Title: Erythroferrone (Erfe) in Mus musculus

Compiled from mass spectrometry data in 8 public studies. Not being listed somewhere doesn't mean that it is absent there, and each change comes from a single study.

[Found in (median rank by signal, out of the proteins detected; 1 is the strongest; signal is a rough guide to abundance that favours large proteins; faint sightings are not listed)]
* embryonic fibroblasts	no. 3900 of 6800 (3 studies, 3400 to 4700)
* LM3 cells	no. 3700 of 5800 (1 study)

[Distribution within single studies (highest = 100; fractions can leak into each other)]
* fractions of 4T1 cells: motile vesicles 100, blebbisomes 18, 2800 g pellet 16, small extracellular vesicles 15, down to large extracellular vesicles 6

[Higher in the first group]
* mTOR inhibitor (5 days) vs normal E4.5, in single pre-implantation mouse embryos: 2.2x (n=4)

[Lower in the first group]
* trametinib plus nintedanib (3 days) vs untreated, in secreted proteins in concentrated culture supernatant of mouse 9091 pancreatic cancer cells: 9.5x (n=3)
* trametinib plus nintedanib (7 days) vs untreated, in secreted proteins in concentrated culture supernatant of mouse 9091 pancreatic cancer cells: 11x (n=3)
* FOXO inhibitor vs none, both under mTOR inhibitor for 5 days, in single pre-implantation mouse embryos: 2.5x (n=4)
* BB94 vs DMSO, in conditioned medium of cultured pancreatic cancer cells derived from KPCP mouse tumors: 1.8x (n=3)

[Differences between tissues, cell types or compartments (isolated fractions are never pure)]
* MoVes vs small EVs, in extracellular vesicles from mouse 4T1 breast cancer cells: 6.3x higher (n=3)
* MoVes vs large EVs, in extracellular vesicles from mouse 4T1 breast cancer cells: 13x higher (n=3)